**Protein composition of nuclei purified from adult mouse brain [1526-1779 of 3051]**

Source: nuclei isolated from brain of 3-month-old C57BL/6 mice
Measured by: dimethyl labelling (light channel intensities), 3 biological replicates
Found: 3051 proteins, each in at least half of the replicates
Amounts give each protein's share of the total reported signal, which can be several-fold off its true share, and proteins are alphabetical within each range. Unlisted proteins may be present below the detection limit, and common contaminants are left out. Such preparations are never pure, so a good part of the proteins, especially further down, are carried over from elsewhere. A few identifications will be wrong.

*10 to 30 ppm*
Abcf1, ATP-binding cassette sub-family F member 1 — usual location: cytoplasm and nucleus
Ablim2, Actin-binding LIM protein 2 — usual location: cytoplasm
Acbd3, Golgi resident protein GCP60 — usual location: Golgi and mitochondrion
Acox1, Peroxisomal acyl-coenzyme A oxidase 1 — usual location: peroxisome
Acsl1, Long-chain-fatty-acid--CoA ligase 1 — usual location: mitochondrion and peroxisome
Actbl2, Beta-actin-like protein 2 — usual location: cytoplasm and cytoskeleton
Actr3, Actin-related protein 3 — usual location: cytoplasm and cytoskeleton
Ahsg, Alpha-2-HS-glycoprotein — usual location: secreted
Anapc5, Anaphase-promoting complex subunit 5 — usual location: nucleus and cytoplasm
Anxa6, Annexin A6 — usual location: cytoplasm and melanosome
Apoa1, Apolipoprotein A-I — usual location: secreted
App, Amyloid-beta precursor protein — usual location: cell membrane and membrane
Arhgdia, Rho GDP-dissociation inhibitor 1 — usual location: cytoplasm
Arid4b, AT-rich interactive domain-containing protein 4B — usual location: nucleus
Arpc3, Actin-related protein 2/3 complex subunit 3 — usual location: cytoplasm and cytoskeleton
Arpc4, Actin-related protein 2/3 complex subunit 4 — usual location: cytoplasm and cytoskeleton
Asah1, Acid ceramidase — usual location: lysosome and secreted
Atn1, Atrophin-1 — usual location: cytoplasm and perinuclear region
Atp2b1, Plasma membrane calcium-transporting ATPase 1 — usual location: cell membrane and basolateral cell membrane
Atp2b3, Calcium-transporting ATPase
Atp5mk, ATP synthase F(0) complex subunit k, mitochondrial — usual location: mitochondrion
Atp6v1g2, V-type proton ATPase subunit G 2 — usual location: melanosome and cytoplasmic vesicle
Atxn1, Ataxin-1 — usual location: cytoplasm and nucleus
Bag4, BAG family molecular chaperone regulator 4 — usual location: cytoplasm
Bicd2, Protein bicaudal D homolog 2 — usual location: Golgi and cytoplasm
Bicral, BRD4-interacting chromatin-remodeling complex-associated protein-like
Bin1, Myc box-dependent-interacting protein 1 — usual location: nucleus and cytoplasm
Bmal1, Basic helix-loop-helix ARNT-like protein 1 — usual location: nucleus and cytoplasm
Bmi1, Polycomb complex protein BMI-1 — usual location: nucleus and cytoplasm
Bri3bp, BRI3-binding protein — usual location: mitochondrion
C1qc, Complement C1q subcomponent subunit C — usual location: secreted and cell surface
Cap1, Adenylyl cyclase-associated protein 1 — usual location: cell membrane
Ccdc9, Coiled-coil domain-containing protein 9
Ccnk, Cyclin-K — usual location: nucleus
Cdk9, Cyclin-dependent kinase 9 — usual location: nucleus and cytoplasm
Cic, Protein capicua homolog — usual location: nucleus
Clasrp, CLK4-associating serine/arginine rich protein — usual location: nucleus and nucleoplasm
Cnot9, CCR4-NOT transcription complex subunit 9 — usual location: nucleus and cytoplasm
Cotl1, Coactosin-like protein — usual location: cytoplasm and cytoskeleton
Cpe, Carboxypeptidase E — usual location: cytoplasmic vesicle and secretory vesicle
Cpeb2, Cytoplasmic polyadenylation element-binding protein 2 — usual location: cytoplasm
Crym, Ketimine reductase mu-crystallin — usual location: cytoplasm
Cryzl1, Quinone oxidoreductase-like protein 1 — usual location: early endosome
Csnk1a1, Casein kinase I isoform alpha — usual location: cytoplasm and cytoskeleton
Cttn, Src substrate cortactin — usual location: cytoplasm and cytoskeleton
Cutc, Copper homeostasis protein cutC homolog — usual location: cytoplasm and nucleus
Dctn3, Dynactin subunit 3 — usual location: cytoplasm and cytoskeleton
Ddx21, Nucleolar RNA helicase 2 — usual location: nucleus and nucleolus
Decr1, 2,4-dienoyl-CoA reductase [(3E)-enoyl-CoA-producing], mitochondrial — usual location: mitochondrion
Dhx35, Probable ATP-dependent RNA helicase DHX35
Dmap1, DNA methyltransferase 1-associated protein 1 — usual location: nucleus and cytoplasm
Dmtn, Dematin — usual location: cytoplasm and cytosol
Dnajb1, DnaJ homolog subfamily B member 1 — usual location: cytoplasm and nucleus
Dnajc3, DnaJ homolog subfamily C member 3 — usual location: endoplasmic reticulum
Dnm1l, Dynamin-1-like protein — usual location: cytoplasm and cytosol
Dnm2, Dynamin-2 — usual location: cytoplasm and cytoskeleton
Dpf3, Zinc finger protein DPF3 — usual location: nucleus
Dpp6, A-type potassium channel modulatory protein DPP6 — usual location: cell membrane
Dpysl4, Dihydropyrimidinase-related protein 4 — usual location: cytoplasm
Dr1, Protein Dr1 — usual location: nucleus
Drg1, Developmentally-regulated GTP-binding protein 1 — usual location: nucleus and cytoplasm
Eed, Polycomb protein EED — usual location: nucleus and chromosome
Ehmt2, Histone-lysine N-methyltransferase EHMT2 — usual location: nucleus and chromosome
Emc1, ER membrane protein complex subunit 1 — usual location: endoplasmic reticulum
Emc2, ER membrane protein complex subunit 2 — usual location: endoplasmic reticulum
Emsy, BRCA2-interacting transcriptional repressor EMSY — usual location: nucleus
Enox1, Ecto-NOX disulfide-thiol exchanger 1 — usual location: cell membrane and secreted
Ergic1, Endoplasmic reticulum-Golgi intermediate compartment protein 1 — usual location: endoplasmic reticulum and Golgi
Esrra, Steroid hormone receptor ERR1 — usual location: nucleus and cytoplasm
Etf1, Eukaryotic peptide chain release factor subunit 1 — usual location: cytoplasm
Faah, Fatty-acid amide hydrolase 1 — usual location: endoplasmic reticulum and Golgi
Fabp3, Fatty acid-binding protein, heart — usual location: cytoplasm
Fabp5, Fatty acid-binding protein 5 — usual location: cytoplasm and nucleus
Fam98a, Protein FAM98A
Fech, Ferrochelatase, mitochondrial — usual location: mitochondrion
Fkbp8, Peptidyl-prolyl cis-trans isomerase FKBP8 — usual location: mitochondrion
Fnbp4, Formin-binding protein 4
Foxp1, Forkhead box protein P1 — usual location: nucleus
Gabrb2, Gamma-aminobutyric acid receptor subunit beta-2 — usual location: postsynaptic cell membrane and cell membrane
Gatad2a, Transcriptional repressor p66 alpha — usual location: nucleus and chromosome
Gemin4, Gem (Nuclear organelle) associated protein 4
Gle1, mRNA export factor GLE1 — usual location: nucleus and cytoplasm
Glo1, Lactoylglutathione lyase
Glod4, Glyoxalase domain-containing protein 4 — usual location: mitochondrion
Gltp, Glycolipid transfer protein — usual location: cytoplasm
Gnb5, Guanine nucleotide-binding protein subunit beta-5 — usual location: membrane
Gpd1, Glycerol-3-phosphate dehydrogenase [NAD(+)], cytoplasmic — usual location: cytoplasm
Gphn, Gephyrin — usual location: postsynaptic cell membrane and cell membrane
Gpkow, G-patch domain and KOW motifs-containing protein — usual location: nucleus
Grpel1, GrpE protein homolog 1, mitochondrial — usual location: mitochondrion
Grwd1, Glutamate-rich WD repeat-containing protein 1 — usual location: nucleus and nucleolus
Gse1, Genetic suppressor element 1
Gsk3b, Glycogen synthase kinase-3 beta — usual location: cytoplasm and nucleus
Gstk1, Glutathione S-transferase kappa 1 — usual location: mitochondrion
Gtf2h5, General transcription factor IIH subunit 5 — usual location: nucleus and cytoplasm
Gtf3c5, General transcription factor 3C polypeptide 5 — usual location: nucleus
Hadh, Hydroxyacyl-coenzyme A dehydrogenase, mitochondrial — usual location: mitochondrion and nucleus
Hibch, 3-hydroxyisobutyryl-CoA hydrolase, mitochondrial — usual location: mitochondrion
Hint1, Adenosine 5'-monophosphoramidase HINT1 — usual location: cytoplasm and nucleus
Hira, Protein HIRA — usual location: nucleus and pml body
Hmgb1, High mobility group protein B1 — usual location: nucleus and cytoplasm
Hmgn1, Non-histone chromosomal protein HMG-14 — usual location: nucleus and cytoplasm
Homer1, Homer protein homolog 1 — usual location: cytoplasm and postsynaptic density
Hprt1, Hypoxanthine-guanine phosphoribosyltransferase — usual location: cytoplasm
Hsd17b12, Very-long-chain 3-oxoacyl-CoA reductase — usual location: endoplasmic reticulum
Impact, Protein IMPACT — usual location: cytoplasm
Ing3, Inhibitor of growth protein 3 — usual location: nucleus
Ints10, Integrator complex subunit 10 — usual location: nucleus
Ints6, Integrator complex subunit 6 — usual location: nucleus and chromosome
Irf2bp1, Interferon regulatory factor 2-binding protein 1 — usual location: nucleus
Itpr1, Inositol 1,4,5-trisphosphate-gated calcium channel ITPR1 — usual location: endoplasmic reticulum and cytoplasmic vesicle
Kpna2, Importin subunit alpha-1 — usual location: cytoplasm and nucleus
Krt8, Keratin, type II cytoskeletal 8 — usual location: cytoplasm and nucleus
Lamtor3, Ragulator complex protein LAMTOR3 — usual location: late endosome membrane
Larp1, La-related protein 1 — usual location: cytoplasm and cytoplasmic granule
Lemd3, Inner nuclear membrane protein Man1 — usual location: nucleus
Letm1, Mitochondrial proton/calcium exchanger protein — usual location: mitochondrion
Lman2, Vesicular integral-membrane protein VIP36 — usual location: Golgi
Lrp1, Prolow-density lipoprotein receptor-related protein 1 — usual location: cell membrane and membrane
Mak16, Protein MAK16 homolog — usual location: nucleus and nucleolus
Mcfd2, Multiple coagulation factor deficiency protein 2 homolog — usual location: endoplasmic reticulum and Golgi
Med15, Mediator of RNA polymerase II transcription subunit 15 — usual location: cytoplasm and nucleus
Med16, Mediator of RNA polymerase II transcription subunit 16 — usual location: nucleus
Med17, Mediator of RNA polymerase II transcription subunit 17 — usual location: nucleus
Med21, Mediator of RNA polymerase II transcription subunit 21 — usual location: nucleus
Med8, Mediator of RNA polymerase II transcription subunit 8 — usual location: nucleus
Mgll, Monoglyceride lipase — usual location: cytoplasm and cytosol
Micos13, MICOS complex subunit MIC13 — usual location: mitochondrion
Mllt11, Protein AF1q — usual location: nucleus and cytoplasm
Morc3, MORC family CW-type zinc finger protein 3 — usual location: nucleus and nucleoplasm
Morf4l1, Mortality factor 4-like protein 1 — usual location: nucleus
Mphosph8, M-phase phosphoprotein 8 — usual location: nucleus and chromosome
Mpp2, MAGUK p55 subfamily member 2 — usual location: cell projection and dendrite
Mtatp8, ATP synthase F(0) complex subunit 8 — usual location: mitochondrion
Myl12b, Myosin regulatory light chain 12B
Nap1l4, Nucleosome assembly protein 1-like 4 — usual location: nucleus and cytoplasm
Naxe, NAD(P)H-hydrate epimerase — usual location: mitochondrion and secreted
Ncdn, Neurochondrin — usual location: cytoplasm and cytosol
Ncln, BOS complex subunit NCLN — usual location: endoplasmic reticulum
Ndufa13, NADH dehydrogenase [ubiquinone] 1 alpha subcomplex subunit 13 — usual location: mitochondrion and nucleus
Ndufa7, NADH dehydrogenase [ubiquinone] 1 alpha subcomplex subunit 7 — usual location: mitochondrion
Ndufs4, NADH dehydrogenase [ubiquinone] iron-sulfur protein 4, mitochondrial — usual location: mitochondrion
Nelfa, Negative elongation factor A — usual location: nucleus
Nelfe, Negative elongation factor E — usual location: nucleus and chromosome
Neurod2, Neurogenic differentiation factor 2 — usual location: nucleus
Nfia, Nuclear factor 1 A-type — usual location: nucleus
Nkap, NF-kappa-B-activating protein — usual location: nucleus
Nol8, Nucleolar protein 8 — usual location: nucleus and nucleolus
Nop16, Nucleolar protein 16 — usual location: nucleus and nucleolus
Npepps, Puromycin-sensitive aminopeptidase — usual location: cytoplasm and cytosol
Nt5dc3, 5'-nucleotidase domain-containing protein 3
Ntm, Neurotrimin — usual location: cell membrane
Oga, Protein O-GlcNAcase — usual location: cytoplasm and nucleus
Ola1, Obg-like ATPase 1 — usual location: cytoplasm and nucleus
Pcf11, Pre-mRNA cleavage complex 2 protein Pcf11 — usual location: nucleus
Pdk2, [Pyruvate dehydrogenase (acetyl-transferring)] kinase isozyme 2, mitochondrial — usual location: mitochondrion
Pef1, Peflin — usual location: cytoplasm and endoplasmic reticulum
Pgap1, GPI inositol-deacylase — usual location: endoplasmic reticulum
Phf10, PHD finger protein 10 — usual location: nucleus
Phf21a, PHD finger protein 21A — usual location: nucleus
Phf3, PHD finger protein 3
Phrf1, PHD and RING finger domain-containing protein 1
Pip4k2b, Phosphatidylinositol 5-phosphate 4-kinase type-2 beta — usual location: endoplasmic reticulum and cell membrane
Pitpnm1, Membrane-associated phosphatidylinositol transfer protein 1 — usual location: cytoplasm and Golgi
Pitpnm2, Membrane-associated phosphatidylinositol transfer protein 2 — usual location: endomembrane system and cytoplasm
Pld3, 5'-3' exonuclease PLD3 — usual location: endoplasmic reticulum and lysosome
Pml, Protein PML — usual location: nucleus and nucleoplasm
Polr2i, DNA-directed RNA polymerase II subunit RPB9 — usual location: nucleus and nucleolus
Pom121, Nuclear envelope pore membrane protein POM 121 — usual location: nucleus and nuclear pore complex
Ppp2r2a, Serine/threonine-protein phosphatase 2A 55 kDa regulatory subunit B alpha isoform
Prdx4, Peroxiredoxin-4 — usual location: cytoplasm and endoplasmic reticulum
Prkaa2, 5'-AMP-activated protein kinase catalytic subunit alpha-2 — usual location: cytoplasm and nucleus
Prkar2a, cAMP-dependent protein kinase type II-alpha regulatory subunit — usual location: cytoplasm and cell membrane
Prr3, Proline-rich protein 3
Psma6, Proteasome subunit alpha type-6 — usual location: cytoplasm and nucleus
Psmb7, Proteasome subunit beta type-7 — usual location: cytoplasm and nucleus
Psmd1, 26S proteasome non-ATPase regulatory subunit 1
Psmd12, 26S proteasome non-ATPase regulatory subunit 12
Psmd13, 26S proteasome non-ATPase regulatory subunit 13
Psmd14, 26S proteasome non-ATPase regulatory subunit 14
Psmd3, 26S proteasome non-ATPase regulatory subunit 3
Psmd7, 26S proteasome non-ATPase regulatory subunit 7
Ptrh2, Peptidyl-tRNA hydrolase 2, mitochondrial — usual location: mitochondrion
Pum3, Pumilio homolog 3 — usual location: nucleus and nucleolus
Pycr2, Pyrroline-5-carboxylate reductase 2 — usual location: cytoplasm and mitochondrion
Pygl, Glycogen phosphorylase, liver form — usual location: cytoplasm and cytosol
Rab1b, Ras-related protein Rab-1B — usual location: cytoplasm and membrane
Rab3c, Ras-related protein Rab-3C — usual location: cell membrane
Rab3gap2, Rab3 GTPase-activating protein non-catalytic subunit — usual location: cytoplasm and endoplasmic reticulum
Rab5a, Ras-related protein Rab-5A — usual location: cell membrane and early endosome membrane
Rabl3, Rab-like protein 3
Rala/Ralb, Ras-related protein Ral-A — usual location: cell membrane and cleavage furrow
Rap1gds1, Rap1 GTPase-GDP dissociation stimulator 1 — usual location: cytoplasm and cytosol
Rbm12, RNA-binding protein 12 — usual location: nucleus
Rcor3, REST corepressor 3 — usual location: nucleus
Rhoa/Rhoc, Transforming protein RhoA — usual location: cell membrane and cytoplasm
Rnpc3, RNA-binding region-containing protein 3 — usual location: nucleus
Rpa3, Replication protein A 14 kDa subunit — usual location: nucleus
Rrp12, RRP12-like protein — usual location: nucleus and nucleolus
Rsbn1, Lysine-specific demethylase 9 — usual location: nucleus
Sap30l, Histone deacetylase complex subunit SAP30L — usual location: nucleus and nucleolus
Scaf1, Splicing factor, arginine/serine-rich 19 — usual location: nucleus
Sec61a1, Protein transport protein Sec61 subunit alpha isoform 1 — usual location: endoplasmic reticulum
Sfswap, Splicing factor, suppressor of white-apricot homolog — usual location: nucleus
Skic2, Superkiller complex protein 2 — usual location: nucleus and cytoplasm
Slc1a3, Excitatory amino acid transporter 1 — usual location: cell membrane
Slc25a13, Electrogenic aspartate/glutamate antiporter SLC25A13, mitochondrial — usual location: mitochondrion
Slc4a4, Electrogenic sodium bicarbonate cotransporter 1 — usual location: basolateral cell membrane and cell membrane
Slu7, Pre-mRNA-splicing factor SLU7 — usual location: nucleus and cytoplasm
Smarcad1, SWI/SNF-related matrix-associated actin-dependent regulator of chromatin subfamily A containing DEAD/H box 1 — usual location: nucleus and chromosome
Smarcd3, SWI/SNF-related matrix-associated actin-dependent regulator of chromatin subfamily D member 3 — usual location: nucleus
Srgap3, SLIT-ROBO Rho GTPase-activating protein 3
Srp9, Signal recognition particle 9 kDa protein — usual location: cytoplasm
Ssbp1, Single-stranded DNA-binding protein, mitochondrial — usual location: mitochondrion
Strn, Striatin — usual location: cytoplasm and membrane
Syf2, Pre-mRNA-splicing factor SYF2 — usual location: nucleus
Synj1, Synaptojanin-1 — usual location: cytoplasm and perinuclear region
Tcf25, Ribosome quality control complex subunit TCF25 — usual location: nucleus and cytoplasm
Terf2, Telomeric repeat-binding factor 2 — usual location: nucleus and chromosome
Thap11, THAP domain-containing protein 11 — usual location: nucleus and cytoplasm
Thyn1, Thymocyte nuclear protein 1 — usual location: nucleus
Timm10, Mitochondrial import inner membrane translocase subunit Tim10 — usual location: mitochondrion
Tmed2, Transmembrane emp24 domain-containing protein 2 — usual location: cytoplasmic vesicle membrane and cytoplasmic vesicle
Tmed4, Transmembrane emp24 domain-containing protein 4 — usual location: endoplasmic reticulum
Tmem109, Voltage-gated monoatomic cation channel TMEM109 — usual location: nucleus and endoplasmic reticulum
Tmem35a, Novel acetylcholine receptor chaperone — usual location: peroxisome and cytoplasmic vesicle
Tmx2, Thioredoxin-related transmembrane protein 2 — usual location: endoplasmic reticulum and mitochondrion
Tnik, Traf2 and NCK-interacting protein kinase — usual location: nucleus and cytoplasm
Tpp1, Tripeptidyl-peptidase 1 — usual location: lysosome and melanosome
Tppp3, Tubulin polymerization-promoting protein family member 3 — usual location: cytoplasm and cytoskeleton
Trerf1, Transcriptional-regulating factor 1 — usual location: nucleus
Trim24, Transcription intermediary factor 1-alpha — usual location: nucleus and cytoplasm
Tsn, Translin — usual location: cytoplasm and nucleus
Tsnax, Translin-associated protein X — usual location: cytoplasm and perinuclear region
Tspyl1, Testis-specific Y-encoded-like protein 1 — usual location: nucleus and nucleolus
Tspyl2, Testis-specific Y-encoded-like protein 2 — usual location: nucleus and cytoplasm
Txnl1, Thioredoxin-like protein 1 — usual location: cytoplasm and nucleus
Ube2n, Ubiquitin-conjugating enzyme E2 N — usual location: nucleus and cytoplasm
Ubqln2, Ubiquilin-2 — usual location: cytoplasm and nucleus
Ufl1, E3 UFM1-protein ligase 1 — usual location: endoplasmic reticulum and cytoplasm
Ugt1a1, UDP-glucuronosyltransferase 1A1 — usual location: endoplasmic reticulum
Uqcr10, Cytochrome b-c1 complex subunit 9 — usual location: mitochondrion
Usp9x, Ubiquitin carboxyl-terminal hydrolase 9X — usual location: cytoplasm and cytosol
Vamp2/Vamp3, Vesicle-associated membrane protein 2 — usual location: cytoplasmic vesicle and secretory vesicle
Vps18, Vacuolar protein sorting-associated protein 18 homolog — usual location: late endosome membrane and lysosome
Vps4a, Vacuolar protein sorting-associated protein 4A — usual location: late endosome membrane and midbody
Wdr75, WD repeat-containing protein 75 — usual location: nucleus and nucleolus
Xrcc1, DNA repair protein XRCC1 — usual location: nucleus and chromosome
Zbtb7a, Zinc finger and BTB domain-containing protein 7A — usual location: nucleus
Zc3h15, Zinc finger CCCH domain-containing protein 15 — usual location: cytoplasm and nucleus
Zfpm2, Zinc finger protein ZFPM2 — usual location: nucleus
Zmym4, Zinc finger MYM-type protein 4
Zrsr2-ps1, U2 small nuclear ribonucleoprotein auxiliary factor 35 kDa subunit-related protein 2-like — usual location: nucleus
Zw10, Centromere/kinetochore protein zw10 homolog — usual location: cytoplasm and endoplasmic reticulum